## Mus musculus Slc22a4 (Solute carrier family 22 member 4)

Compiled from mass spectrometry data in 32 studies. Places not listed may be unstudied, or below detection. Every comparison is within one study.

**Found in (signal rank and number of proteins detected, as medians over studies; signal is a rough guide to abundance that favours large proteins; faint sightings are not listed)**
  kidney | no. 2600 of 5900 (11 studies, middle half 2100 to 3400)
  cortex | no. 2800 of 6700 (1 study)
  kidney tubules | no. 2800 of 6600 (1 study)
  cerebellum | no. 2900 of 6300 (2 studies, 2800 to 3000)
  hypothalamus | no. 3400 of 6200 (2 studies, 2700 to 4200)
  brain | no. 4200 of 7600 (4 studies, 3300 to 6200)
  spinal cord macrophages | no. 4400 of 8400 (1 study)
  microglia | no. 5100 of 7400 (1 study)
  thalamus | no. 5800 of 8800 (1 study)

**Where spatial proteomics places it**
  plasma membrane | liver

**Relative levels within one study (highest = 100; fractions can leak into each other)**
  kidney 100, brain 30, liver 20
  dorsal spinal cord 100, paw skin 23

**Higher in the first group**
  4 weeks vs 1 week of age, in brain of C57BL/6J mice: 2.4-fold (n=9)
  lysolecithin lesion at 7 dpi vs no injection, in corpus callosum of mice: quantified only in 7 dpi (n=4)
  lysolecithin lesion at 14 dpi vs no injection, in corpus callosum of mice: quantified only in 14 dpi (n=5)
  6-AN/Cys@ZIF-8 (24 h) vs untreated, in mouse Hepa1-6 hepatoma cells: 2.9-fold (n=4)
  4 weeks vs 1 week of age, in kidney of C57BL/6J mice: 9.1-fold (n=10)
  CGI-58 ASO vs control ASO, both on CDAHFD, in liver of mice fed a choline-deficient, L-amino acid-defined, high-fat diet: 1.7-fold (n=6)

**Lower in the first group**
  Compound 27 Elovl1 inhibitor (5 days) vs vehicle, in cytoplasmic fraction of bone marrow cells from INR leukemic mice co-cultured with bone marrow endothelial cells: 2-fold (n=3)
  unilateral ureteral obstruction vs sham operation, in kidney of adult mice: quantified only in Sham (n=5)
  sepsis-associated acute kidney injury vs sepsis without kidney injury, both 24 h after LPS, in kidney of adult male C57BL/6 mice: 1.5-fold (n=6)
  liver-specific Uox knockout vs control, in kidney of mice with hepatocyte-specific Uox deletion and control mice: 2.2-fold (n=6)
  CDAHFD vs regular chow, in liver of mice: 2-fold (n=6)
  4 weeks vs 1 week of age, in spleen of C57BL/6J mice: 2.4-fold (n=10)

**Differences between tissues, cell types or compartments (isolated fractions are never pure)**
  dorsal spinal cord vs dorsal root ganglia, in Mus musculus: quantified only in Spinal cord (n=6)
  kidney vs brain, in Mus musculus: 3.3-fold higher (n=2)

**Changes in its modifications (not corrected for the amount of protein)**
  S545 phosphorylation (Q9Z306): 32 °C vs 37 °C, both in 350 mOsm/l medium, in quiescent primary lung fibroblasts from mice, grown to confluence in culture: 1.7-fold higher (n=2)